## Aedes aegypti AaeL_AAEL011535, Pre-mRNA-processing factor 19

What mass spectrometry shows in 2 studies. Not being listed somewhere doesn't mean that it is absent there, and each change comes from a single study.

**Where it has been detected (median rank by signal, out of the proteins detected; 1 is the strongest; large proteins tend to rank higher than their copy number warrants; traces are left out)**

  Aag-2 cells (Aedes aegypti with Chikungunya virus) | #470 of 1300 (1 study)
  Aag-2 cells | #620 of 1400 (1 study)
  midgut | #1500 of 2900 (1 study)